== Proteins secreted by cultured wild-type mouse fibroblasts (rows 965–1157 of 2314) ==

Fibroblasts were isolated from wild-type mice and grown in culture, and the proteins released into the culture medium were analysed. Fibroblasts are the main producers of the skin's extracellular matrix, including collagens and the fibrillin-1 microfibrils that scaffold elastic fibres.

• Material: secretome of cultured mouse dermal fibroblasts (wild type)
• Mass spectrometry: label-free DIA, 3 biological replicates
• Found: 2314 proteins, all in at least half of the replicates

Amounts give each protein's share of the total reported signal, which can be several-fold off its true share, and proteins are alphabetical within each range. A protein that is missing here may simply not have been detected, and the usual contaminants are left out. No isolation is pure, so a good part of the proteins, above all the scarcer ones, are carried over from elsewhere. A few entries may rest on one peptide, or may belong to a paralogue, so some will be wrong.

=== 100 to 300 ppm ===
symbol	protein name	usual location
Ado	2-aminoethanethiol dioxygenase	
Adprs	ADP-ribosylhydrolase ARH3	nucleus and cytoplasm
Agfg1	Arf-GAP domain and FG repeat-containing protein 1	nucleus and cytoplasmic vesicle
Aoc3/Aoc2	Amine oxidase [copper-containing] 3	cell membrane
Ap1b1	AP-1 complex subunit beta-1	cytoplasmic vesicle and clathrin-coated vesicle membrane
Ap1g1	AP-1 complex subunit gamma-1	Golgi and cytoplasmic vesicle
Ap1m1	AP-1 complex subunit mu-1	Golgi and cytoplasmic vesicle
Ap2a2	AP-2 complex subunit alpha-2	cell membrane and membrane
Atxn10	Ataxin-10	cytoplasm and perinuclear region
Brox	BRO1 domain-containing protein BROX	nucleus
C1s1	Complement C1s-1 subcomponent	secreted and cell surface
Ca13	Carbonic anhydrase 13	
Col11a1	Collagen alpha-1(XI) chain	secreted and extracellular space
Col16a1	Collagen alpha-1(XVI) chain	secreted and extracellular space
Creld2	Protein disulfide isomerase Creld2	endoplasmic reticulum
Dnaja2	DnaJ homolog subfamily A member 2	membrane
Dync1li1	Cytoplasmic dynein 1 light intermediate chain 1	cytoplasm and chromosome
Eci1	Enoyl-CoA delta isomerase 1, mitochondrial	mitochondrion
Edf1	Endothelial differentiation-related factor 1	cytoplasm and nucleus
Eif4ebp1	Eukaryotic translation initiation factor 4E-binding protein 1	cytoplasm and nucleus
Eml2	Echinoderm microtubule-associated protein-like 2	cytoplasm and cytoskeleton
Ensa/Arpp19	Alpha-endosulfine	cytoplasm
Epb41l2	Band 4.1-like protein 2	cytoplasm and cytoskeleton
Fam3c	Protein FAM3C	secreted and cytoplasmic vesicle
Fat1	FAT atypical cadherin 1	
Fst	Follistatin	secreted and nucleus
Galnt18	Polypeptide N-acetylgalactosaminyltransferase 18	Golgi
Get3	ATPase GET3	cytoplasm and endoplasmic reticulum
Golm1	Golgi membrane protein 1	Golgi
Gstm5	Glutathione S-transferase Mu 5	cytoplasm
Gyg1	Glycogenin-1	cytoplasm and nucleus
H6pd	GDH/6PGL endoplasmic bifunctional protein	endoplasmic reticulum
Hmox1	Heme oxygenase 1	endoplasmic reticulum
Hspd1	60 kDa heat shock protein, mitochondrial	mitochondrion
Ifitm2/Ifitm3	Interferon-induced transmembrane protein 2	cell membrane and lysosome
Ift25	Intraflagellar transport protein 25 homolog	cell projection and cilium
Impdh2	Inosine-5'-monophosphate dehydrogenase 2	cytoplasm and nucleus
Iqgap2	Ras GTPase-activating-like protein IQGAP2	
Isg15	Ubiquitin-like protein ISG15	cytoplasm and secreted
Lamb2	Laminin subunit beta-2	secreted and extracellular space
Lamtor5	Ragulator complex protein LAMTOR5	lysosome and cytoplasm
Lin7c	Protein lin-7 homolog C	cell membrane and basolateral cell membrane
Lsm2	U6 snRNA-associated Sm-like protein LSm2	nucleus
Magi2/Magi1/Yap1	Membrane-associated guanylate kinase, WW and PDZ domain-containing protein 2	cytoplasm and late endosome
Man2a1	Alpha-mannosidase 2	Golgi
Map6	Microtubule-associated protein 6	cytoplasm and cytoskeleton
Mcm6	DNA replication licensing factor MCM6	nucleus and chromosome
Mdp1	Magnesium-dependent phosphatase 1	
Megf6	Multiple epidermal growth factor-like domains protein 6	secreted
Mix23	Protein MIX23	
Mug1	Murinoglobulin-1	secreted
Myh10/Myh14	Myosin-10	cell projection and lamellipodium
Nit1	Deaminated glutathione amidase	mitochondrion and cytoplasm
Nucb2	Nucleobindin-2	cytoplasm and perikaryon
Nxn	Nucleoredoxin	cytoplasm and cytosol
P3h1	Prolyl 3-hydroxylase 1	endoplasmic reticulum and secreted
Pafah1b3	Platelet-activating factor acetylhydrolase IB subunit alpha1	cytoplasm
Pcmt1	Protein-L-isoaspartate(D-aspartate) O-methyltransferase	cytoplasm and cytosol
Pdcl3	Phosducin-like protein 3	cytoplasm and perinuclear region
Pde6d	Retinal rod rhodopsin-sensitive cGMP 3',5'-cyclic phosphodiesterase subunit delta	cytoplasm and cytosol
Pik3ip1	Phosphoinositide-3-kinase-interacting protein 1	cell membrane
Plaa	Phospholipase A-2-activating protein	nucleus and cytoplasm
Pofut2	GDP-fucose protein O-fucosyltransferase 2	endoplasmic reticulum and Golgi
Ppp1r12a	Protein phosphatase 1 regulatory subunit 12A	cytoplasm and cytoskeleton
Pttg1ip	Pituitary tumor-transforming gene 1 protein-interacting protein	cell membrane and cytoplasm
Rab2b/Rab2a	Ras-related protein Rab-2B	cell membrane and endoplasmic reticulum
Rad23a	UV excision repair protein RAD23 homolog A	nucleus
Rala	Ras-related protein Ral-A	cell membrane and cleavage furrow
Rpl26	Large ribosomal subunit protein uL24	cytoplasm
Ruvbl1	RuvB-like 1	nucleus and nucleoplasm
Sec61b	Protein transport protein Sec61 subunit beta	endoplasmic reticulum
Sf3b2	Splicing factor 3B subunit 2	nucleus
Snx18	Sorting nexin-18	endomembrane system and endosome membrane
Stx7	Syntaxin-7	early endosome membrane
Tgfbi	Transforming growth factor-beta-induced protein ig-h3	secreted and extracellular space
Thrap3	Thyroid hormone receptor-associated protein 3	nucleus and nucleoplasm
Trmt112	Multifunctional methyltransferase subunit TRM112-like protein	nucleus and nucleoplasm
U2af2	Splicing factor U2AF 65 kDa subunit	nucleus
Uap1	UDP-N-acetylhexosamine pyrophosphorylase	cytoplasm and cytosol
Yars1	Tyrosine--tRNA ligase, cytoplasmic	cytoplasm and nucleus

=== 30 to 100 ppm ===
symbol	protein name	usual location
Abce1	ATP-binding cassette sub-family E member 1	cytoplasm and mitochondrion
Abi2/Abi1	Abl interactor 2	cell projection and lamellipodium
Actr1b	Beta-centractin	cytoplasm and cytoskeleton
Acyp1	Acylphosphatase-1	
Adam15	Disintegrin and metalloproteinase domain-containing protein 15	endomembrane system and cell junction
Adam23	Disintegrin and metalloproteinase domain-containing protein 23	cell membrane and secreted
Adamts2	A disintegrin and metalloproteinase with thrombospondin motifs 2	secreted and extracellular space
Aimp2	Aminoacyl tRNA synthase complex-interacting multifunctional protein 2	cytoplasm and cytosol
Alad	Delta-aminolevulinic acid dehydratase	cytoplasm and cytosol
Aldh2	Aldehyde dehydrogenase, mitochondrial	mitochondrion
Anxa6	Annexin A6	cytoplasm and melanosome
Ap3b1	AP-3 complex subunit beta-1	cytoplasmic vesicle and clathrin-coated vesicle membrane
Api5	Apoptosis inhibitor 5	nucleus and cytoplasm
Aspn	Asporin	secreted and extracellular space
Atp6v1g1	V-type proton ATPase subunit G 1	apical cell membrane
Axl	Tyrosine-protein kinase receptor UFO	cell membrane
Bles03	UPF0696 protein C11orf68 homolog	
Bphl	Serine hydrolase BPHL	mitochondrion
Cacybp	Calcyclin-binding protein	nucleus and cytoplasm
Camk2d	Calcium/calmodulin-dependent protein kinase type II subunit delta	cell membrane and sarcolemma
Cdc34/Ube2r2	Ubiquitin-conjugating enzyme E2 R1	cytoplasm and nucleus
Chchd2	Coiled-coil-helix-coiled-coil-helix domain-containing protein 2	nucleus and mitochondrion
Col15a1	Collagen alpha-1(XV) chain	secreted and extracellular space
Col4a5	Col4a5 protein	
Col5a3	Collagen type V alpha 3 chain	
Creg1	Protein CREG1	secreted
Csrnp1	Cysteine/serine-rich nuclear protein 1	nucleus
Cyb5a	Cytochrome b5	endoplasmic reticulum and microsome membrane
Cyb5b	Cytochrome b5 type B	mitochondrion
Dap	Death-associated protein 1	
Ddah2	Putative hydrolase DDAH2	cytoplasm and mitochondrion
Ddi2	Protein DDI1 homolog 2	cytoplasm and cytosol
Ddx3x	ATP-dependent RNA helicase DDX3X	cell membrane and nucleus
Dhfr	Dihydrofolate reductase	mitochondrion and cytoplasm
Dnajc10	DnaJ homolog subfamily C member 10	endoplasmic reticulum
Dut	Deoxyuridine 5'-triphosphate nucleotidohydrolase	nucleus
Dync1i2	Cytoplasmic dynein 1 intermediate chain 2	cytoplasm and cytoskeleton
Dynlt3	Dynein light chain Tctex-type 3	nucleus and cytoplasm
Erap1	Endoplasmic reticulum aminopeptidase 1	endoplasmic reticulum
Fermt2	Fermitin family homolog 2	cytoplasm and cell cortex
Galns	N-acetylgalactosamine-6-sulfatase	lysosome
Gask1b	Golgi-associated kinase 1B	Golgi
Glmp	Glycosylated lysosomal membrane protein	lysosome
Gmppb	Mannose-1-phosphate guanylyltransferase catalytic subunit beta	cytoplasm
Gmpr2	GMP reductase 2	
Grb2	Growth factor receptor-bound protein 2	nucleus and cytoplasm
Has1	Hyaluronan synthase 1	membrane
Hnrnpa3	Heterogeneous nuclear ribonucleoprotein A3	nucleus
Hook2	Protein Hook homolog 2	cytoplasm and cytoskeleton
Igf2r	Cation-independent mannose-6-phosphate receptor	Golgi and endosome membrane
Igsf10	Immunoglobulin superfamily member 10	secreted
Ilf2	Interleukin enhancer-binding factor 2	nucleus and nucleolus
Ipo4	Importin-4	cytoplasm and nucleus
Islr	Immunoglobulin superfamily containing leucine-rich repeat protein	secreted
Isoc1	Isochorismatase domain-containing protein 1	
Kif5b	Kinesin-1 heavy chain	cytoplasm and cytoskeleton
Lamtor3	Ragulator complex protein LAMTOR3	late endosome membrane
Lgals3	Galectin-3	cytoplasm and nucleus
Lmnb1	Lamin-B1	nucleus
Ly6e	Lymphocyte antigen 6E	cell membrane
Man1a1	Mannosyl-oligosaccharide 1,2-alpha-mannosidase IA	Golgi
Mapk3	Mitogen-activated protein kinase 3	cytoplasm and nucleus
Metrnl	Meteorin-like protein	secreted
Mgat2	Alpha-1,6-mannosyl-glycoprotein 2-beta-N-acetylglucosaminyltransferase	Golgi
Mmp11	Stromelysin-3	secreted and extracellular space
Msrb3	Methionine-R-sulfoxide reductase B3, mitochondrial	endoplasmic reticulum
Mxra8	Matrix remodeling-associated protein 8	cell membrane and cell junction
Naa50	N-alpha-acetyltransferase 50	cytoplasm and nucleus
Nae1	NEDD8-activating enzyme E1 regulatory subunit	cell membrane
Napa	Alpha-soluble NSF attachment protein	cell membrane
Nmt1	Glycylpeptide N-tetradecanoyltransferase 1	cytoplasm and cytosol
Nqo1	NAD(P)H dehydrogenase [quinone] 1	cytoplasm and cytosol
Nudt3	Diphosphoinositol polyphosphate phosphohydrolase 1	cytoplasm and nucleus
Pcdhgc3	Protocadherin gamma C3	
Pdgfrl	Platelet-derived growth factor receptor-like protein	secreted
Pex19	Peroxisomal biogenesis factor 19	cytoplasm and peroxisome
Pfdn1	Prefoldin subunit 1	
Pfkl	ATP-dependent 6-phosphofructokinase, liver type	cytoplasm
Phpt1	14 kDa phosphohistidine phosphatase	cytoplasm
Pin4	Peptidyl-prolyl cis-trans isomerase NIMA-interacting 4	nucleus and nucleolus
Pitpnb	Phosphatidylinositol transfer protein beta isoform	Golgi and endoplasmic reticulum
Pitrm1	Presequence protease, mitochondrial	mitochondrion
Pla2g15	Lysosomal phospholipase A and acyltransferase	secreted and lysosome
Ppp3r1	Calcineurin subunit B type 1	cytoplasm and cytosol
Prkar1a	cAMP-dependent protein kinase type I-alpha regulatory subunit	cell membrane
Prps1/Prps2	Ribose-phosphate pyrophosphokinase 1	
Psmc5	26S proteasome regulatory subunit 8	cytoplasm and nucleus
Psme2	Proteasome activator complex subunit 2	
Ptpn23	Tyrosine-protein phosphatase non-receptor type 23	nucleus and cytoplasm
Pura	Transcriptional activator protein Pur-alpha	nucleus
Pygl/Pygm/Pygb	Glycogen phosphorylase, liver form	cytoplasm and cytosol
Qars1	Glutamine--tRNA ligase	cytoplasm and cytosol
Rab5c/Rab5b/Rab5a	Ras-related protein Rab-5C	cell membrane and early endosome membrane
Ripk3	Receptor-interacting serine/threonine-protein kinase 3	cytoplasm and cytosol
Rpl27	Large ribosomal subunit protein eL27	cytoplasm and cytosol
Rpl31	Large ribosomal subunit protein eL31	cytoplasm
Rps25	Small ribosomal subunit protein eS25	cytoplasm
Rsl1d1	Ribosomal L1 domain-containing protein 1	nucleus and nucleolus
Ruvbl2	RuvB-like 2	nucleus and nucleoplasm
Sf3b1	Splicing factor 3B subunit 1	nucleus
Sf3b3	Splicing factor 3B subunit 3	nucleus
Sgsh	Heparan N-sulfatase	
Smpdl3a	Cyclic GMP-AMP phosphodiesterase SMPDL3A	secreted
Snx5	Sorting nexin-5	endosome and early endosome
Sord	Sorbitol dehydrogenase	mitochondrion and cell projection
Sumf2	Inactive C-alpha-formylglycine-generating enzyme 2	endoplasmic reticulum
Tmf1	TATA element modulatory factor	cytoplasm and nucleus
Tnfrsf23	Tumor necrosis factor receptor superfamily member 23	cell membrane
Tom1	Target of Myb1 membrane trafficking protein	cytoplasm and endosome membrane
Trappc3	Trafficking protein particle complex subunit 3	Golgi and endoplasmic reticulum
Trnt1	CCA tRNA nucleotidyltransferase 1, mitochondrial	mitochondrion and cytoplasm
Vps26b	Vacuolar protein sorting-associated protein 26B	cytoplasm and membrane
Znrd2	Protein ZNRD2	cytoplasm